== Drosophila melanogaster RE18748p (Mterf4) [Q8SXK0] ==

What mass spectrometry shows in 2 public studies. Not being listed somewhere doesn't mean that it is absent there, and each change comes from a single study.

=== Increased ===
fat body of third instar Drosophila melanogaster larvae; POLγ exonuclease-deficient mtDNA mutator vs tamas wild-type control: 3x (n=4)
whole third instar Drosophila melanogaster larvae; heterozygous atg2 mutation vs mtDNA mutator alone: 2.2x (n=4)

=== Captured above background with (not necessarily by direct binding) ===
oligo-dT polyA+ RNA pull-downs from Drosophila S2 cells; formaldehyde crosslinked vs non-crosslinked: 9.3x (n=3)